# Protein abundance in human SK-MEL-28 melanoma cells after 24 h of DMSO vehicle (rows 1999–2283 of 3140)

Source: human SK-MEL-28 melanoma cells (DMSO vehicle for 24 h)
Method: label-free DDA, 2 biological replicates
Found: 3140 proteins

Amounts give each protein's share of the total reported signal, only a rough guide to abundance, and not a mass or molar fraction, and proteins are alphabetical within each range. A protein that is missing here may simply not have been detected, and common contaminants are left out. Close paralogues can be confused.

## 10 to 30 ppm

| gene name | accession | protein |
| --- | --- | --- |
| ABCB7 | O75027 | Iron-sulfur clusters transporter ABCB7, mitochondrial |
| ABHD14B | Q96IU4 | Putative protein-lysine deacylase ABHD14B |
| ABI1 | Q8IZP0 | Abl interactor 1 |
| ABRACL | Q9P1F3 | Costars family protein ABRACL |
| ACO1 | P21399 | Cytoplasmic aconitate hydratase |
| ACOX1 | Q15067 | Peroxisomal acyl-coenzyme A oxidase 1 |
| ACSF2 | Q96CM8 | Medium-chain acyl-CoA ligase ACSF2, mitochondrial |
| ADISSP | Q9GZN8 | Adipose-secreted signaling protein |
| AGTRAP | Q6RW13 | Type-1 angiotensin II receptor-associated protein |
| ALDH3A2 | P51648 | Aldehyde dehydrogenase family 3 member A2 |
| AMDHD2 | Q9Y303 | N-acetylglucosamine-6-phosphate deacetylase |
| ANAPC7 | Q9UJX3 | Anaphase-promoting complex subunit 7 |
| ANKS1A | Q92625 | Ankyrin repeat and SAM domain-containing protein 1A |
| AP2A2 | O94973 | AP-2 complex subunit alpha-2 |
| ARHGAP1 | Q07960 | Rho GTPase-activating protein 1 |
| ATM | Q13315 | Serine-protein kinase ATM |
| ATP2C1 | P98194 | Calcium-transporting ATPase type 2C member 1 |
| ATRN | O75882 | Attractin |
| AURKB | Q96GD4 | Aurora kinase B |
| BAIAP2L1 | Q9UHR4 | BAR/IMD domain-containing adapter protein 2-like 1 |
| BCCIP | Q9P287 | BRCA2 and CDKN1A-interacting protein |
| BCL7C | Q8WUZ0 | B-cell CLL/lymphoma 7 protein family member C |
| BID | P55957 | BH3-interacting domain death agonist |
| BMS1 | Q14692 | Ribosome biogenesis protein BMS1 homolog |
| BRD4 | O60885 | Bromodomain-containing protein 4 |
| BUD31 | P41223 | Protein BUD31 homolog |
| C11orf98 | E9PRG8 | Uncharacterized protein C11orf98 |
| CAMK4 | Q16566 | Calcium/calmodulin-dependent protein kinase type IV |
| CAPN1 | P07384 | Calpain-1 catalytic subunit |
| CAVIN3 | Q969G5 | Caveolae-associated protein 3 |
| CBX1 | P83916 | Chromobox protein homolog 1 |
| CCDC134 | Q9H6E4 | Coiled-coil domain-containing protein 134 |
| CCDC137 | Q6PK04 | Coiled-coil domain-containing protein 137 |
| CCDC51 | Q96ER9 | Mitochondrial potassium channel |
| CERS2 | Q96G23 | Ceramide synthase 2 |
| CHAMP1 | Q96JM3 | Chromosome alignment-maintaining phosphoprotein 1 |
| CHCHD2P9 | Q5T1J5 | Putative coiled-coil-helix-coiled-coil-helix domain-containing protein CHCHD2P9, mitochondrial |
| CHD1 | O14646 | Chromodomain-helicase-DNA-binding protein 1 |
| CHMP1B | Q7LBR1 | Charged multivesicular body protein 1b |
| CISD1 | Q9NZ45 | CDGSH iron-sulfur domain-containing protein 1 |
| CKAP5 | Q14008 | Cytoskeleton-associated protein 5 |
| CLN6 | Q9NWW5 | Ceroid-lipofuscinosis neuronal protein 6 |
| CNPY3 | Q9BT09 | Protein canopy homolog 3 |
| COASY | Q13057 | Bifunctional coenzyme A synthase |
| COMMD9 | Q9P000 | COMM domain-containing protein 9 |
| COPS5 | Q92905 | COP9 signalosome complex subunit 5 |
| COPS6 | Q7L5N1 | COP9 signalosome complex subunit 6 |
| CPPED1 | Q9BRF8 | Serine/threonine-protein phosphatase CPPED1 |
| CPQ | Q9Y646 | Carboxypeptidase Q |
| CSNK2A2 | P19784 | Casein kinase II subunit alpha' |
| CST3 | P01034 | Cystatin-C |
| CTR9 | Q6PD62 | RNA polymerase-associated protein CTR9 homolog |
| CYB5A | P00167 | Cytochrome b5 |
| CZIB | Q9NWV4 | CXXC motif containing zinc binding protein |
| DDX49 | Q9Y6V7 | Probable ATP-dependent RNA helicase DDX49 |
| DDX51 | Q8N8A6 | ATP-dependent RNA helicase DDX51 |
| DHFR | P00374 | Dihydrofolate reductase |
| DIDO1 | Q9BTC0 | Death-inducer obliterator 1 |
| DIP2B | Q9P265 | Disco-interacting protein 2 homolog B |
| DNAJC16 | Q9Y2G8 | DnaJ homolog subfamily C member 16 |
| DNAJC7 | Q99615 | DnaJ homolog subfamily C member 7 |
| DOCK7 | Q96N67 | Dedicator of cytokinesis protein 7 |
| DSG2 | Q14126 | Desmoglein-2 |
| DYNC1LI2 | O43237 | Cytoplasmic dynein 1 light intermediate chain 2 |
| DYNLRB1 | Q9NP97 | Dynein light chain roadblock-type 1 |
| DYNLT1 | P63172 | Dynein light chain Tctex-type 1 |
| EHD1 | Q9H4M9 | EH domain-containing protein 1 |
| EIF1 | P41567 | Eukaryotic translation initiation factor 1 |
| EIF2B1 | Q14232 | Translation initiation factor eIF2B subunit alpha |
| EIF2B3 | Q9NR50 | Translation initiation factor eIF2B subunit gamma |
| EMC10 | Q5UCC4 | ER membrane protein complex subunit 10 |
| EMC3 | Q9P0I2 | ER membrane protein complex subunit 3 |
| ENPP1 | P22413 | Ectonucleotide pyrophosphatase/phosphodiesterase family member 1 |
| EPB41L3 | Q9Y2J2 | Band 4.1-like protein 3 |
| ERAL1 | O75616 | GTPase Era, mitochondrial |
| EXOSC5 | Q9NQT4 | Exosome complex component RRP46 |
| EXOSC6 | Q5RKV6 | Exosome complex component MTR3 |
| FAM91A1 | Q658Y4 | Protein FAM91A1 |
| FAM98B | Q52LJ0 | Protein FAM98B |
| FASTKD5 | Q7L8L6 | FAST kinase domain-containing protein 5, mitochondrial |
| FBXO7 | Q9Y3I1 | F-box only protein 7 |
| GDI1 | P31150 | Rab GDP dissociation inhibitor alpha |
| GEMIN5 | Q8TEQ6 | Gem-associated protein 5 |
| GIPC1 | O14908 | PDZ domain-containing protein GIPC1 |
| GLOD4 | Q9HC38 | Glyoxalase domain-containing protein 4 |
| GLRX5 | Q86SX6 | Glutaredoxin-related protein 5, mitochondrial |
| GLUD2 | P49448 | Glutamate dehydrogenase 2, mitochondrial |
| GMPPB | Q9Y5P6 | Mannose-1-phosphate guanylyltransferase catalytic subunit beta |
| GPAA1 | O43292 | GPI-anchor transamidase component GPAA1 |
| GPX1 | P07203 | Glutathione peroxidase 1 |
| GRAMD4 | Q6IC98 | GRAM domain-containing protein 4 |
| GRWD1 | Q9BQ67 | Glutamate-rich WD repeat-containing protein 1 |
| GSK3B | P49841 | Glycogen synthase kinase-3 beta |
| GSTM4 | Q03013 | Glutathione S-transferase Mu 4 |
| GTF3C3 | Q9Y5Q9 | General transcription factor 3C polypeptide 3 |
| GTPBP10 | A4D1E9 | GTP-binding protein 10 |
| GYS1 | P13807 | Glycogen [starch] synthase, muscle |
| HNRNPH2 | P55795 | Heterogeneous nuclear ribonucleoprotein H2 |
| HNRNPLL | Q8WVV9 | Heterogeneous nuclear ribonucleoprotein L-like |
| HS2ST1 | Q7LGA3 | Heparan sulfate 2-O-sulfotransferase 1 |
| HSPBP1 | Q9NZL4 | Hsp70-binding protein 1 |
| HUWE1 | Q7Z6Z7 | E3 ubiquitin-protein ligase HUWE1 |
| IBA57 | Q5T440 | Iron-sulfur cluster assembly factor IBA57, mitochondrial |
| INPP5F | Q9Y2H2 | Phosphatidylinositide phosphatase SAC2 |
| INTS13 | Q9NVM9 | Integrator complex subunit 13 |
| IWS1 | Q96ST2 | Protein IWS1 homolog |
| KDM1A | O60341 | Lysine-specific histone demethylase 1A |
| KLC1 | Q07866 | Kinesin light chain 1 |
| KRI1 | Q8N9T8 | Protein KRI1 homolog |
| LACTB | P83111 | Serine beta-lactamase-like protein LACTB, mitochondrial |
| LAMTOR3 | Q9UHA4 | Ragulator complex protein LAMTOR3 |
| LANCL1 | O43813 | Glutathione S-transferase LANCL1 |
| LARP4 | Q71RC2 | La-related protein 4 |
| LCLAT1 | Q6UWP7 | Lysocardiolipin acyltransferase 1 |
| LEMD3 | Q9Y2U8 | Inner nuclear membrane protein Man1 |
| LNPEP | Q9UIQ6 | Leucyl-cystinyl aminopeptidase |
| LSM7 | Q9UK45 | U6 snRNA-associated Sm-like protein LSm7 |
| LUZP1 | Q86V48 | Leucine zipper protein 1 |
| LZTS1 | Q9Y250 | Leucine zipper putative tumor suppressor 1 |
| MAD2L1 | Q13257 | Mitotic spindle assembly checkpoint protein MAD2A |
| MAP1S | Q66K74 | Microtubule-associated protein 1S |
| MED15 | Q96RN5 | Mediator of RNA polymerase II transcription subunit 15 |
| MEPCE | Q7L2J0 | 7SK snRNA methylphosphate capping enzyme |
| MFAP1 | P55081 | Microfibrillar-associated protein 1 |
| MFN2 | O95140 | Mitofusin-2 |
| MICAL1 | Q8TDZ2 | [F-actin]-monooxygenase MICAL1 |
| MMGT1 | Q8N4V1 | ER membrane protein complex subunit 5 |
| MMUT | P22033 | Methylmalonyl-CoA mutase, mitochondrial |
| MOV10 | Q9HCE1 | Helicase MOV-10 |
| MPV17 | P39210 | Mitochondrial inner membrane protein Mpv17 |
| MRPL14 | Q6P1L8 | Large ribosomal subunit protein uL14m |
| MRPL2 | Q5T653 | Large ribosomal subunit protein uL2m |
| MRPL22 | Q9NWU5 | Large ribosomal subunit protein uL22m |
| MRPL24 | Q96A35 | Large ribosomal subunit protein uL24m |
| MRPL49 | Q13405 | Large ribosomal subunit protein mL49 |
| MRPL50 | Q8N5N7 | Large ribosomal subunit protein mL50 |
| MRPS11 | P82912 | Small ribosomal subunit protein uS11m |
| MRPS15 | P82914 | Small ribosomal subunit protein uS15m |
| MRPS16 | Q9Y3D3 | Small ribosomal subunit protein bS16m |
| MRPS30 | Q9NP92 | Large ribosomal subunit protein mL65 |
| MRPS31 | Q92665 | Small ribosomal subunit protein mS31 |
| MRPS9 | P82933 | Small ribosomal subunit protein uS9m |
| MTHFD1L | Q6UB35 | Monofunctional C1-tetrahydrofolate synthase, mitochondrial |
| MTHFS | P49914 | 5-formyltetrahydrofolate cyclo-ligase |
| MTIF2 | P46199 | Translation initiation factor IF-2, mitochondrial |
| MTX2 | O75431 | Metaxin-2 |
| MYH1 | P12882 | Myosin-1 |
| NAA10 | P41227 | N-alpha-acetyltransferase 10 |
| NAA50 | Q9GZZ1 | N-alpha-acetyltransferase 50 |
| NDUFA11 | Q86Y39 | NADH dehydrogenase [ubiquinone] 1 alpha subcomplex subunit 11 |
| NDUFAB1 | O14561 | Acyl carrier protein, mitochondrial |
| NDUFB5 | O43674 | NADH dehydrogenase [ubiquinone] 1 beta subcomplex subunit 5, mitochondrial |
| NDUFB6 | O95139 | NADH dehydrogenase [ubiquinone] 1 beta subcomplex subunit 6 |
| NDUFB7 | P17568 | NADH dehydrogenase [ubiquinone] 1 beta subcomplex subunit 7 |
| NDUFB8 | O95169 | NADH dehydrogenase [ubiquinone] 1 beta subcomplex subunit 8, mitochondrial |
| NEDD4L | Q96PU5 | E3 ubiquitin-protein ligase NEDD4-like |
| NMD3 | Q96D46 | 60S ribosomal export protein NMD3 |
| NOL11 | Q9H8H0 | Nucleolar protein 11 |
| NOP14 | P78316 | Nucleolar protein 14 |
| NSUN5 | Q96P11 | 28S rRNA (cytosine-C(5))-methyltransferase |
| NUP188 | Q5SRE5 | Nucleoporin NUP188 |
| NUP37 | Q8NFH4 | Nucleoporin Nup37 |
| NUP43 | Q8NFH3 | Nucleoporin Nup43 |
| NUP58 | Q9BVL2 | Nucleoporin p58/p45 |
| NUP62 | P37198 | Nuclear pore glycoprotein p62 |
| ORC1 | Q13415 | Origin recognition complex subunit 1 |
| PAF1 | Q8N7H5 | RNA polymerase II-associated factor 1 homolog |
| PAFAH1B2 | P68402 | Platelet-activating factor acetylhydrolase IB subunit alpha2 |
| PAK1IP1 | Q9NWT1 | p21-activated protein kinase-interacting protein 1 |
| PARN | O95453 | Poly(A)-specific ribonuclease PARN |
| PARVA | Q9NVD7 | Alpha-parvin |
| PBRM1 | Q86U86 | Protein polybromo-1 |
| PCYT1A | P49585 | Choline-phosphate cytidylyltransferase A |
| PDCD10 | Q9BUL8 | Programmed cell death protein 10 |
| PDK1 | Q15118 | [Pyruvate dehydrogenase (acetyl-transferring)] kinase isozyme 1, mitochondrial |
| PDLIM1 | O00151 | PDZ and LIM domain protein 1 |
| PFDN6 | O15212 | Prefoldin subunit 6 |
| PIGS | Q96S52 | GPI-anchor transamidase component PIGS |
| PITPNA | Q00169 | Phosphatidylinositol transfer protein alpha isoform |
| POGLUT3 | Q7Z4H8 | Protein O-glucosyltransferase 3 |
| POLD1 | P28340 | DNA polymerase delta catalytic subunit |
| POLR1D | P0DPB6 | DNA-directed RNA polymerases I and III subunit RPAC2 |
| PPA2 | Q9H2U2 | Inorganic pyrophosphatase 2, mitochondrial |
| PPHLN1 | Q8NEY8 | Periphilin-1 |
| PPID | Q08752 | Peptidyl-prolyl cis-trans isomerase D |
| PPIH | O43447 | Peptidyl-prolyl cis-trans isomerase H |
| PPIL1 | Q9Y3C6 | Peptidyl-prolyl cis-trans isomerase-like 1 |
| PPP1R21 | Q6ZMI0 | Protein phosphatase 1 regulatory subunit 21 |
| PPP2R5D | Q14738 | Serine/threonine-protein phosphatase 2A 56 kDa regulatory subunit delta isoform |
| PPP4R3A | Q6IN85 | Serine/threonine-protein phosphatase 4 regulatory subunit 3A |
| PPT2 | Q9UMR5 | Lysosomal thioesterase PPT2 |
| PRCP | P42785 | Lysosomal Pro-X carboxypeptidase |
| PROCR | Q9UNN8 | Endothelial protein C receptor |
| PRP4K | Q13523 | Serine/threonine-protein kinase PRP4 homolog |
| PRXL2A | Q9BRX8 | Peroxiredoxin-like 2A |
| PSMG1 | O95456 | Proteasome assembly chaperone 1 |
| PTP4A2 | Q12974 | Protein tyrosine phosphatase type IVA 2 |
| PYCARD | Q9ULZ3 | Apoptosis-associated speck-like protein containing a CARD |
| QSOX2 | Q6ZRP7 | Sulfhydryl oxidase 2 |
| RAB35 | Q15286 | Ras-related protein Rab-35 |
| RAB3GAP2 | Q9H2M9 | Rab3 GTPase-activating protein non-catalytic subunit |
| RAB8B | Q92930 | Ras-related protein Rab-8B |
| RAB9A | P51151 | Ras-related protein Rab-9A |
| RAD50 | Q92878 | DNA repair protein RAD50 |
| RBM10 | P98175 | RNA-binding protein 10 |
| RBM15 | Q96T37 | RNA-binding protein 15 |
| RBM17 | Q96I25 | Splicing factor 45 |
| RBM42 | Q9BTD8 | RNA-binding protein 42 |
| RBMXL1 | Q96E39 | RNA binding motif protein, X-linked-like-1 |
| REXO4 | Q9GZR2 | RNA exonuclease 4 |
| RFC3 | P40938 | Replication factor C subunit 3 |
| RHOT2 | Q8IXI1 | Mitochondrial Rho GTPase 2 |
| RMDN3 | Q96TC7 | Regulator of microtubule dynamics protein 3 |
| RNF2 | Q99496 | E3 ubiquitin-protein ligase RING2 |
| RPA3 | P35244 | Replication protein A 14 kDa subunit |
| RPE | Q96AT9 | Ribulose-phosphate 3-epimerase |
| RPL36A | P83881 | Large ribosomal subunit protein eL42 |
| RRP8 | O43159 | Ribosomal RNA-processing protein 8 |
| RTCA | O00442 | RNA 3'-terminal phosphate cyclase |
| S100A1 | P23297 | Protein S100-A1 |
| SBDS | Q9Y3A5 | Ribosome maturation protein SBDS |
| SCPEP1 | Q9HB40 | Retinoid-inducible serine carboxypeptidase |
| SDAD1 | Q9NVU7 | Protein SDA1 homolog |
| SEC61G | P60059 | Protein transport protein Sec61 subunit gamma |
| SELENOI | Q9C0D9 | Ethanolaminephosphotransferase 1 |
| SERPINB8 | P50452 | Serpin B8 |
| SH3GLB1 | Q9Y371 | Endophilin-B1 |
| SLC16A6 | O15403 | Monocarboxylate transporter 7 |
| SLC25A10 | Q9UBX3 | Mitochondrial dicarboxylate carrier |
| SLC25A20 | O43772 | Mitochondrial carnitine/acylcarnitine carrier protein |
| SLC26A2 | P50443 | Sulfate transporter |
| SLC2A1 | P11166 | Solute carrier family 2, facilitated glucose transporter member 1 |
| SLC67A1 | Q96BI1 | Solute carrier family 67 member A1 |
| SMCHD1 | A6NHR9 | Structural maintenance of chromosomes flexible hinge domain-containing protein 1 |
| SMPD4 | Q9NXE4 | Sphingomyelin phosphodiesterase 4 |
| SNRPC | P09234 | U1 small nuclear ribonucleoprotein C |
| SNX6 | Q9UNH7 | Sorting nexin-6 |
| SNX8 | Q9Y5X2 | Sorting nexin-8 |
| ST3GAL4 | Q11206 | CMP-N-acetylneuraminate-beta-galactosamide-alpha-2,3-sialyltransferase 4 |
| STAM | Q92783 | Signal transducing adapter molecule 1 |
| STARD3NL | O95772 | STARD3 N-terminal-like protein |
| STK10 | O94804 | Serine/threonine-protein kinase 10 |
| STXBP2 | Q15833 | Syntaxin-binding protein 2 |
| SUN2 | Q9UH99 | SUN domain-containing protein 2 |
| SUPT4H1 | P63272 | Transcription elongation factor SPT4 |
| SURF6 | O75683 | Surfeit locus protein 6 |
| SYAP1 | Q96A49 | Synapse-associated protein 1 |
| SYNGR1 | O43759 | Synaptogyrin-1 |
| SYNJ2BP | P57105 | Synaptojanin-2-binding protein |
| SYNM | O15061 | Synemin |
| TCERG1 | O14776 | Transcription elongation regulator 1 |
| THOC1 | Q96FV9 | THO complex subunit 1 |
| THOC5 | Q13769 | THO complex subunit 5 |
| THOC6 | Q86W42 | THO complex subunit 6 |
| TIGAR | Q9NQ88 | Fructose-2,6-bisphosphatase TIGAR |
| TIMP3 | P35625 | Metalloproteinase inhibitor 3 |
| TMA7 | Q9Y2S6 | Translation machinery-associated protein 7 |
| TMEM38B | Q9NVV0 | Trimeric intracellular cation channel type B |
| TMEM70 | Q9BUB7 | Transmembrane protein 70, mitochondrial |
| TMF1 | P82094 | TATA element modulatory factor |
| TMUB1 | Q9BVT8 | Transmembrane and ubiquitin-like domain-containing protein 1 |
| TRA2A | Q13595 | Transformer-2 protein homolog alpha |
| TRIM2 | Q9C040 | Tripartite motif-containing protein 2 |
| TRIM25 | Q14258 | E3 ubiquitin/ISG15 ligase TRIM25 |
| TST | Q16762 | Thiosulfate sulfurtransferase |
| UBE2K | P61086 | Ubiquitin-conjugating enzyme E2 K |
| UBE2S | Q16763 | Ubiquitin-conjugating enzyme E2 S |
| UBIAD1 | Q9Y5Z9 | UbiA prenyltransferase domain-containing protein 1 |
| UBLCP1 | Q8WVY7 | Ubiquitin-like domain-containing CTD phosphatase 1 |
| UTP15 | Q8TED0 | U3 small nucleolar RNA-associated protein 15 homolog |
| UTP3 | Q9NQZ2 | Something about silencing protein 10 |
| VAMP7 | P51809 | Vesicle-associated membrane protein 7 |
| VAMP8 | Q9BV40 | Vesicle-associated membrane protein 8 |
| VASP | P50552 | Vasodilator-stimulated phosphoprotein |
| VKORC1 | Q9BQB6 | Vitamin K epoxide reductase complex subunit 1 |
| WASL | O00401 | Actin nucleation-promoting factor WASL |
| WDR5 | P61964 | WD repeat-containing protein 5 |
| WDR75 | Q8IWA0 | WD repeat-containing protein 75 |
| WDR77 | Q9BQA1 | Methylosome protein WDR77 |
| WRNIP1 | Q96S55 | ATPase WRNIP1 |
| XRCC1 | P18887 | DNA repair protein XRCC1 |
| ZC3H14 | Q6PJT7 | Zinc finger CCCH domain-containing protein 14 |
| ZC3H4 | Q9UPT8 | Zinc finger CCCH domain-containing protein 4 |
| ZNF638 | Q14966 | Zinc finger protein 638 |
| ZW10 | O43264 | Centromere/kinetochore protein zw10 homolog |